Alpha-N-acetylgalactosaminide alpha-2,6-sialyltransferase 1 (St6galnac1) in Mus musculus

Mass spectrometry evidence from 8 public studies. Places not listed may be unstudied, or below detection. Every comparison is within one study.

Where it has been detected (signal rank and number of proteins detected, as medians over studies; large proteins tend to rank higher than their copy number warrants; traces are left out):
- cerebrospinal fluid  rank 700 of 2200 (1 study)
- sciatic nerve  rank 2500 of 6800 (2 studies, 270 to 4700)
- urine  rank 1300 of 2000 (1 study)
- NIH-3T3 cells  rank 3000 of 5700 (1 study)
- hippocampus  rank 3800 of 6700 (1 study)
- dorsal root ganglion  rank 4900 of 8800 (2 studies, 4500 to 5300)

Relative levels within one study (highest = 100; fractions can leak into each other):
- sciatic nerve 100, paw skin 4, dorsal root ganglion 4

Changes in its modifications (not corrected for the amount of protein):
- T106 O-GalNAc glycosylation (Q9QZ39): Galnt3 knockout vs wild type [submandibular gland of six-month-old male mice]: 35x lower (n=2)